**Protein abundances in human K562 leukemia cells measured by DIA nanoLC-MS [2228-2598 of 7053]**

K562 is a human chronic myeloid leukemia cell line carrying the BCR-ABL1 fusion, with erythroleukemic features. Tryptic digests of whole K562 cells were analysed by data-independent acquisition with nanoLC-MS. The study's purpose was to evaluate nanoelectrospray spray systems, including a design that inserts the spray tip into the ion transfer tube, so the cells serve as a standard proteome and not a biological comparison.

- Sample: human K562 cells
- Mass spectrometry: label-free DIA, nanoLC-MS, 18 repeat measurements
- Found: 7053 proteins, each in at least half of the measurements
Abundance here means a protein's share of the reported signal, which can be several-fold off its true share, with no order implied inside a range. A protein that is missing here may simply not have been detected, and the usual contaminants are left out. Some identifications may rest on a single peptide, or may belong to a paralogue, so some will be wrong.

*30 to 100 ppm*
AARS2; AARSD1; ACO1; ACOT9; ACSL3; ADAT3; ADD1; ADNP; AFG2B; AGL; AK4; AKAP1; AKAP9; AKR1A1; ANKHD1; ANKMY2; APOBEC3C; ARF6; ARFIP1; ARID1A; ARL2; ARMT1; ASDURF; ATAD1.
ATG9A; ATP6V1C1; BAX; BCL2L1; BCL7A; BCR; BID; BIRC6; BUD13; BUD23; C11orf54; C2orf49; C4A; C8orf33; CAMK2G; CASP6; CBLL1; CCDC12; CDC42BPG; CDK5; CDKAL1; CEPT1; CHAMP1; CHD1.
CHD1L; CKMT1A; CKS2; CLASP2; CLSPN; CMSS1; CMTR2; COA7; COPS7A; CPNE1; CREB1; CRK; CRTAP; CT45A10/CT45A8/CT45A9/…; CTBP1; CTSC; CUL3; CUL4B; CYB5R1; CYFIP1; CYSTM1; DBNL; DCAF1; DCK.
DCPS; DDA1; DDX10; DDX20; DDX51; DDX54; DENND4A; DHX36; DIS3; DNAJC11; DNAJC17; DOCK8; DONSON; DPM1; DUS3L; DYNC2I2; EBAG9; EBP; ECHDC1; EDC3; EHD4; EIPR1; ELOF1; EMC1.
EMC2; EMC8; ENO3; EP400; EPHX2; ERI1; ESS2; FABP5; FBXO7; FECH; FN1; FXR2; GADD45GIP1; GALK1; GAN; GATAD2B; GATD1; GCHFR; GEMIN4; GET4; GIGYF2; GINS4; GLB1; GMFB.
GMPPA; GMPR; GNAI2; GNAS; GNL3L; GNS; GOLGA3; GOLGB1; GON7; GORASP2; GRK2; GSE1; GTF2H2; GTF3C1; HBQ1; HCLS1; HIBADH; HIBCH; HIC2; HIKESHI; HLTF; HMGN5; HPCAL1; HPF1.
HSP90AA4P; INCENP; INTS11; INTS3; INTS9; IREB2; IRF2BP1; ISCU; ISOC2; JMJD6; KDM3B; KGD4; KIF5A; KIFAP3; KIFC1; KTI12; LAGE3; LYN; MAPRE2; MAPRE3; MCAM; MDC1; ME2; MED14.
MED20; MED23; MESD; METTL1; METTL2B; METTL5; MFN2; MIS18A; MKKS; MKRN2; MOB4; MOCS2; MPC2; MPG; MPHOSPH6; MPST; MRGBP; MRM3; MRPL24; MRPL3; MRPL34; MRPL4; MRPL44; MRPL54.
MRPS15; MRPS18B; MRPS9; MRRF; MT-ND4; MTOR; MVK; NACA4P; NBN; NCKAP1; NDUFB8; NDUFS6; NELFB; NELFE; NFATC2; NLN; NME7; NOL8; NOP10; NPC2; NUDT16; NUP58; NXT2/NXT1; OGA.
OGFR; ORC3; OSTC; P3H1; PAAF1; PAGE1; PAGE2B/PAGE2; PANK4; PAXBP1; PCLAF; PDCD2L; PDXDC1; PFKFB2; PGM3; PHF5A; PI4KB; PIH1D1; PKN1; PLBD2; PLK1; PLOD3; PLPBP; PMM2; PNPO.
POFUT1; POLR1B; POLR1E; POLR2C; POLR3A; POLR3D; POLR3F; POLR3G; POR; POTEI; PPM1B; PPP2R5C; PPP2R5D; PPP4R1; PPP4R3A; PRKACA; PRKRA; PTGES2; PTPN2; PTPN23; PURA; QPCTL; RAB2A; RAB3IL1.
RABEP1; RABGGTB; RAD18; RAP2C; RAPGEF6; RBM7; RC3H1; REPIN1; RIDA; RILP; RNASEH2C; RNASET2; RNF126; RNF20; RNF40; RNMT; RNPC3; ROCK2; RPL7L1; RPRD2; RPUSD2; RTF2; RWDD4; S100A13.
SAAL1; SARS2; SATB2; SBNO1; SCAF11; SCAMP3; SCRIB; SEC11A; SEC61A1; SEC61B; SEC63; SEPTIN6; SH3GLB1; SHC1; SLC25A10; SLC25A17; SLC25A20; SLC25A24; SLC29A1; SLK; SMIM20; SNX12; SORT1; SPC25.
SREK1; SSBP3; STAM; STRIP1; STXBP3; SUGP2; TAB1; TAF7; TBCC; TBCD; TELO2; TERF2IP; TEX264; TFIP11; TMED10; TMEM109; TMEM33; TOP2B; TP53BP1; TPD52L1; TRAFD1; TRAPPC2L; TTK; TUBGCP4.
UBE2R2; UBE2S; UBE4B; UBL5; UBQLN1; UBR5; UCK2; UQCR11; URB2; USP3; UTP25; VHL; VPS28; VPS29; VPS35L; VPS45; WDR24; WDR26; WDR4; WDR44; WDR5; WDR70; XAB2; XPO4.
XRN1; YARS2; YES1; YIPF3; YJU2; ZC3HC1; ZFR; ZNF622; ZNF888; ZW10; ZWINT.